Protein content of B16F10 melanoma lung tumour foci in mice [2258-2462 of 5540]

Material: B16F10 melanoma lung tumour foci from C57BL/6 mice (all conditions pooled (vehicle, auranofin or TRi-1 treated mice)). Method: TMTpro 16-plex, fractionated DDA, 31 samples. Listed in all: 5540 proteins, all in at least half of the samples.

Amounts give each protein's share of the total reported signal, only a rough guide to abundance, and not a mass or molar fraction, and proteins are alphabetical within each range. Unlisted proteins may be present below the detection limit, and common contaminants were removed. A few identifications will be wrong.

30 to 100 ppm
* Aarsd1, Alanyl-tRNA editing protein Aarsd1 [Q3THG9]
* Acap2, Arf-GAP with coiled-coil, ANK repeat and PH domain-containing protein 2 [Q6ZQK5]
* Acot13, Acyl-coenzyme A thioesterase 13 [Q9CQR4]
* Acyp1, Acylphosphatase-1 [P56376]
* Adam17, Disintegrin and metalloproteinase domain-containing protein 17 [Q9Z0F8]
* Adgre5, Adhesion G protein-coupled receptor E5 [Q9Z0M6]
* Adpgk, ADP-dependent glucokinase [Q8VDL4]
* Agfg1, Arf-GAP domain and FG repeat-containing protein 1 [Q8K2K6]
* Ank2, Ankyrin-2 [Q8C8R3]
* Apbb1ip, Amyloid beta A4 precursor protein-binding family B member 1-interacting protein [Q8R5A3]
* Apoo, MICOS complex subunit Mic26 [Q9DCZ4]
* Arap1, Arf-GAP with Rho-GAP domain, ANK repeat and PH domain-containing protein 1 [Q4LDD4]
* Arfgap2, ADP-ribosylation factor GTPase-activating protein 2 [Q99K28]
* Arhgap45, Rho GTPase-activating protein 45 [Q3TBD2]
* Arih1, E3 ubiquitin-protein ligase ARIH1 [Q9Z1K5]
* Atg3, Ubiquitin-like-conjugating enzyme ATG3 [Q9CPX6]
* Atg7, Ubiquitin-like modifier-activating enzyme ATG7 [Q9D906]
* Atp2b4, Plasma membrane calcium-transporting ATPase 4 [Q6Q477]
* Bcas2, Pre-mRNA-splicing factor SPF27 [Q9D287]
* Bsg, Basigin [P18572]
* Ca14, Carbonic anhydrase 14 [Q9WVT6]
* Carmil1, F-actin-uncapping protein LRRC16A [Q6EDY6]
* Cbr4, 3-oxoacyl-[acyl-carrier-protein] reductase [Q91VT4]
* Cc2d1b, Coiled-coil and C2 domain-containing protein 1B [Q8BRN9]
* Ccdc124, Coiled-coil domain-containing protein 124 [Q9D8X2]
* Ccdc25, Coiled-coil domain-containing protein 25 [Q78PG9]
* Cct6b, T-complex protein 1 subunit zeta-2 [Q61390]
* Cd180, CD180 antigen [Q62192]
* Cd200, OX-2 membrane glycoprotein [O54901]
* Cdk5rap3, CDK5 regulatory subunit-associated protein 3 [Q99LM2]
* Chmp1a, Charged multivesicular body protein 1a [Q921W0]
* Clptm1, Putative lipid scramblase CLPTM1 [Q8VBZ3]
* Cnp, 2',3'-cyclic-nucleotide 3'-phosphodiesterase [P16330]
* Cnpy3, Protein canopy homolog 3 [Q9DAU1]
* Cog5, Conserved oligomeric Golgi complex subunit 5 [Q8C0L8]
* Col14a1, Collagen alpha-1(XIV) chain [Q80X19]
* Commd8, COMM domain-containing protein 8 [Q9CZG3]
* Creld1, Protein disulfide isomerase Creld1 [Q91XD7]
* Cul4a, Cullin-4A [Q3TCH7]
* Cxcl15, C-X-C motif chemokine 15 [Q9WVL7]
* Cybc1, Cytochrome b-245 chaperone 1 [Q3TYS2]
* Cyth3, Cytohesin-3 [O08967]
* Dcaf8, DDB1- and CUL4-associated factor 8 [Q8N7N5]
* Dcn, Decorin [P28654]
* Dctn6, Dynactin subunit 6 [Q9WUB4]
* Ddx39a, ATP-dependent RNA helicase DDX39A [Q8VDW0]
* Dlg3, Disks large homolog 3 [P70175]
* Dnajb1, DnaJ homolog subfamily B member 1 [Q9QYJ3]
* Dnm3, Dynamin-3 [Q8BZ98]
* Dnttip2, Deoxynucleotidyltransferase terminal-interacting protein 2 [Q8R2M2]
* Eif2ak2, Interferon-induced, double-stranded RNA-activated protein kinase [Q03963]
* Eif2b4, Translation initiation factor eIF2B subunit delta [Q61749]
* Eln, Elastin [P54320]
* Eppk1, Epiplakin [Q8R0W0]
* Eps8l2, Epidermal growth factor receptor kinase substrate 8-like protein 2 [Q99K30]
* Erc1, ELKS/Rab6-interacting/CAST family member 1 [Q99MI1]
* Fam98b, Protein FAM98B [Q80VD1]
* Fis1, Mitochondrial fission 1 protein [Q9CQ92]
* Fkbp15, FK506-binding protein 15 [Q6P9Q6]
* Gabarapl2, Gamma-aminobutyric acid receptor-associated protein-like 2 [P60521]
* Gcc2, GRIP and coiled-coil domain-containing protein 2 [Q8CHG3]
* Gde1, Glycerophosphodiester phosphodiesterase 1 [Q9JL56]
* Gltp, Glycolipid transfer protein [Q9JL62]
* Gmppa, Mannose-1-phosphate guanylyltransferase regulatory subunit alpha [Q922H4]
* Gripap1, GRIP1-associated protein 1 [Q8VD04]
* Gtf2a2, Transcription initiation factor IIA subunit 2 [Q80ZM7]
* Gtf2f1, General transcription factor IIF subunit 1 [Q3THK3]
* Hagh, Hydroxyacylglutathione hydrolase, mitochondrial [Q99KB8]
* Hck, Tyrosine-protein kinase HCK [P08103]
* Hmbs, Porphobilinogen deaminase [P22907]
* Homer3, Homer protein homolog 3 [Q99JP6]
* Hsdl2, Hydroxysteroid dehydrogenase-like protein 2 [Q2TPA8]
* Hspa13, Heat shock 70 kDa protein 13 [Q8BM72]
* Hspa14, Heat shock 70 kDa protein 14 [Q99M31]
* Htra2, Serine protease HTRA2, mitochondrial [Q9JIY5]
* Ighv1-72/Ighv1-62-3, Ig heavy chain V region 1-72 [P06328]
* Ipo4, Importin-4 [Q8VI75]
* Isoc2a, Isochorismatase domain-containing protein 2A [P85094]
* Kdm1a, Lysine-specific histone demethylase 1A [Q6ZQ88]
* Lactb2, Endoribonuclease LACTB2 [Q99KR3]
* Larp4, La-related protein 4 [Q8BWW4]
* Limd1, LIM domain-containing protein 1 [Q9QXD8]
* Limd2, LIM domain-containing protein 2 [Q8BGB5]
* Lrrfip2, Leucine-rich repeat flightless-interacting protein 2 [Q91WK0]
* Lsm3, U6 snRNA-associated Sm-like protein LSm3 [P62311]
* Lsm7, U6 snRNA-associated Sm-like protein LSm7 [Q9CQQ8]
* Lss, Lanosterol synthase [Q8BLN5]
* Lypla2, Acyl-protein thioesterase 2 [Q9WTL7]
* Magi3, Membrane-associated guanylate kinase, WW and PDZ domain-containing protein 3 [Q9EQJ9]
* Marcksl1, MARCKS-related protein [P28667]
* Mbd2, Methyl-CpG-binding domain protein 2 [Q9Z2E1]
* Mcts1, Malignant T-cell-amplified sequence 1 [Q9DB27]
* Mecr, Enoyl-[acyl-carrier-protein] reductase, mitochondrial [Q9DCS3]
* Metap1, Methionine aminopeptidase 1 [Q8BP48]
* Mfge8, Lactadherin [P21956]
* Mitf, Microphthalmia-associated transcription factor [Q08874]
* Mpo, Myeloperoxidase [P11247]
* Mpp1, 55 kDa erythrocyte membrane protein [P70290]
* Mpst, 3-mercaptopyruvate sulfurtransferase [Q99J99]
* Mrto4, mRNA turnover protein 4 homolog [Q9D0I8]
* Msh6, DNA mismatch repair protein Msh6 [P54276]
* Mtatp8, ATP synthase F(0) complex subunit 8 [P03930]
* Mtco1, Cytochrome c oxidase subunit 1 [P00397]
* Mtx1, Metaxin-1 [P47802]
* Napsa, Napsin-A [O09043]
* Ncf4, Neutrophil cytosol factor 4 [P97369]
* Ndufa13, NADH dehydrogenase [ubiquinone] 1 alpha subcomplex subunit 13 [Q9ERS2]
* Nos2, Nitric oxide synthase, inducible [P29477]
* Nrp2, Neuropilin-2 [O35375]
* Nsdhl, Sterol-4-alpha-carboxylate 3-dehydrogenase, decarboxylating [Q9R1J0]
* Nudt14, Uridine diphosphate glucose pyrophosphatase NUDT14 [Q9D142]
* Nudt16l1, Tudor-interacting repair regulator protein [Q8VHN8]
* Nudt2, Bis(5'-nucleosyl)-tetraphosphatase [asymmetrical] [P56380]
* Nudt5, ADP-sugar pyrophosphatase [Q9JKX6]
* Orm1, Alpha-1-acid glycoprotein 1 [Q60590]
* Os9, Protein OS-9 [Q8K2C7]
* Osbpl8, Oxysterol-binding protein-related protein 8 [B9EJ86]
* P06330, Ig heavy chain V region AC38 205.12
* Pacs1, Phosphofurin acidic cluster sorting protein 1 [Q8K212]
* Pard6b, Partitioning defective 6 homolog beta [Q9JK83]
* Pdk3, [Pyruvate dehydrogenase (acetyl-transferring)] kinase isozyme 3, mitochondrial [Q922H2]
* Pelp1, Proline-, glutamic acid- and leucine-rich protein 1 [Q9DBD5]
* Pf4, Platelet factor 4 [Q9Z126]
* Pfdn5, Prefoldin subunit 5 [Q9WU28]
* Phka1, Phosphorylase b kinase regulatory subunit alpha, skeletal muscle isoform [P18826]
* Pigt, GPI-anchor transamidase component PIGT [Q8BXQ2]
* Plekho2, Pleckstrin homology domain-containing family O member 2 [Q8K124]
* Plrg1, Pleiotropic regulator 1 [Q922V4]
* Plscr3, Phospholipid scramblase 3 [Q9JIZ9]
* Polr2c, DNA-directed RNA polymerase II subunit RPB3 [P97760]
* Ppp1r21, Protein phosphatase 1 regulatory subunit 21 [Q3TDD9]
* Ppp2r5c, Serine/threonine-protein phosphatase 2A 56 kDa regulatory subunit gamma isoform [Q60996]
* Ppp2r5e, Serine/threonine-protein phosphatase 2A 56 kDa regulatory subunit epsilon isoform [Q61151]
* Ppp6r3, Serine/threonine-protein phosphatase 6 regulatory subunit 3 [Q922D4]
* Preb, Guanine nucleotide-exchange factor SEC12 [Q9WUQ2]
* Prmt3, Protein arginine N-methyltransferase 3 [Q922H1]
* Prpf31, U4/U6 small nuclear ribonucleoprotein Prp31 [Q8CCF0]
* Prpf40a, Pre-mRNA-processing factor 40 homolog A [Q9R1C7]
* Ptgds, Prostaglandin-H2 D-isomerase [O09114]
* Ptms, Parathymosin [Q9D0J8]
* Ptpn2, Tyrosine-protein phosphatase non-receptor type 2 [Q06180]
* Pxdn, Peroxidasin homolog [Q3UQ28]
* Q6PIU9, Uncharacterized protein FLJ45252 homolog
* Q91WE4, UPF0729 protein C18orf32 homolog
* Rab4b, Ras-related protein Rab-4B [Q91ZR1]
* Rbm15, RNA-binding protein 15 [Q0VBL3]
* Rbm28, RNA-binding protein 28 [Q8CGC6]
* Relch, RAB11-binding protein RELCH [Q148V7]
* Reps1, RalBP1-associated Eps domain-containing protein 1 [O54916]
* Rnaset2b/Rnaset2a, Ribonuclease T2-B [C0HKG6]
* Rp2, Protein XRP2 [Q9EPK2]
* Rrm1, Ribonucleoside-diphosphate reductase large subunit [P07742]
* S100b, Protein S100-B [P50114]
* Scamp2, Secretory carrier-associated membrane protein 2 [Q9ERN0]
* Scel, Sciellin [Q9EQG3]
* Sec16a, Protein transport protein Sec16A [E9QAT4]
* Selenoh, Selenoprotein H [Q3UQA7]
* Serpina1b, Alpha-1-antitrypsin 1-2 [P22599]
* Serpinc1, Antithrombin-III [P32261]
* Sf3b6, Splicing factor 3B subunit 6 [P59708]
* Sgo2a, Shugoshin 2A [Q7TSY8]
* Slc25a22, Mitochondrial glutamate carrier 1 [Q9D6M3]
* Slc7a5, Large neutral amino acids transporter small subunit 1 [Q9Z127]
* Sms, Spermine synthase [P97355]
* Snrpd1, Small nuclear ribonucleoprotein Sm D1 [P62315]
* Snrpe, Small nuclear ribonucleoprotein E [P62305]
* Spag9, C-Jun-amino-terminal kinase-interacting protein 4 [Q58A65]
* Specc1, Cytospin-B [Q5SXY1]
* Spon1, Spondin-1 [Q8VCC9]
* Sptlc1, Serine palmitoyltransferase 1 [O35704]
* Sqstm1, Sequestosome-1 [Q64337]
* Srgap2, SLIT-ROBO Rho GTPase-activating protein 2 [Q91Z67]
* Srxn1, Sulfiredoxin-1 [Q9D975]
* Stk25, Serine/threonine-protein kinase 25 [Q9Z2W1]
* Stk39, STE20/SPS1-related proline-alanine-rich protein kinase [Q9Z1W9]
* Stub1, E3 ubiquitin-protein ligase CHIP [Q9WUD1]
* Sumo1, Small ubiquitin-related modifier 1 [P63166]
* Supt6h, Transcription elongation factor SPT6 [Q62383]
* Tacstd2, Tumor-associated calcium signal transducer 2 [Q8BGV3]
* Tbl2, Transducin beta-like protein 2 [Q9R099]
* Tecr, Very-long-chain enoyl-CoA reductase [Q9CY27]
* Tes, Testin [P47226]
* Timm10, Mitochondrial import inner membrane translocase subunit Tim10 [P62073]
* Tmed9, Transmembrane emp24 domain-containing protein 9 [Q99KF1]
* Tmem214, Transmembrane protein 214 [Q8BM55]
* Tnc, Tenascin [Q80YX1]
* Tpm2, Tropomyosin beta chain [P58774]
* Trpv2, Transient receptor potential cation channel subfamily V member 2 [Q9WTR1]
* Ube2o, (E3-independent) E2 ubiquitin-conjugating enzyme UBE2O [Q6ZPJ3]
* Ube2q1, Ubiquitin-conjugating enzyme E2 Q1 [Q7TSS2]
* Ubqln4, Ubiquilin-4 [Q99NB8]
* Ubxn6, UBX domain-containing protein 6 [Q99PL6]
* Ufm1, Ubiquitin-fold modifier 1 [P61961]
* Usp47, Ubiquitin carboxyl-terminal hydrolase 47 [Q8BY87]
* Usp7, Ubiquitin carboxyl-terminal hydrolase 7 [Q6A4J8]
* Vac14, Protein VAC14 homolog [Q80WQ2]
* Vps35l, VPS35 endosomal protein-sorting factor-like [Q8BWQ6]
* Vps51, Vacuolar protein sorting-associated protein 51 homolog [Q3UVL4]
* Vwa8, von Willebrand factor A domain-containing protein 8 [Q8CC88]
* Wdr26, WD repeat-containing protein 26 [Q8C6G8]
* Wdr77, Methylosome protein WDR77 [Q99J09]
* Xpo5, Exportin-5 [Q924C1]
* Zfr, Zinc finger RNA-binding protein [O88532]
* Znf22, Zinc finger protein 22 [Q9ERU3]
* Znf326, DBIRD complex subunit ZNF326 [O88291]